PGAM1 Phosphoglycerate mutase 1, Gallus gallus

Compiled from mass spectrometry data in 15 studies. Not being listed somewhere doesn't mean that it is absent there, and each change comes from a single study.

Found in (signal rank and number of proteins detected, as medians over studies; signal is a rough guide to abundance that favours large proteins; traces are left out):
• skeletal muscle; #17 of 1000 (1 study)
• DF-1 cells (Gallus gallus with Infectious bursal disease virus); #31 of 2900 (1 study)
• DT40 cells; #42 of 5100 (2 studies, 20 to 64)
• midbrain; #54 of 5800 (1 study)
• DF-1 cells; #41 of 2800 (1 study)
• liver; #44 of 3300 (2 studies, 22 to 66)
• breast muscle; #32 of 840 (2 studies, 18 to 47)
• upper beak epithelium; #94 of 1500 (1 study)
• egg tooth; #120 of 1400 (1 study)
• embryonic fibroblasts; #190 of 2300 (1 study)
• blood plasma; #100 of 660 (1 study)
• brain; #320 of 6300 (1 study)
• bursa of Fabricius (Gallus gallus with Reticuloendotheliosis virus); #820 of 5600 (1 study)

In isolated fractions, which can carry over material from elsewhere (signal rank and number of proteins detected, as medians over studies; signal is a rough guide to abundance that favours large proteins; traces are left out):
• pectoralis major muscle, sarcoplasmic reticulum; #12 of 1700 (1 study)
• DT40 cells, chromatin; #320 of 4200 (1 study)

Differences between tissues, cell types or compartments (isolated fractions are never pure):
• Gallus gallus embryo cells; migrasomes (collagen) vs cell body: 1.8x lower (n=3)
• Gallus gallus embryo cells; migrasomes (trypsin) vs cell body: 1.9x lower (n=2)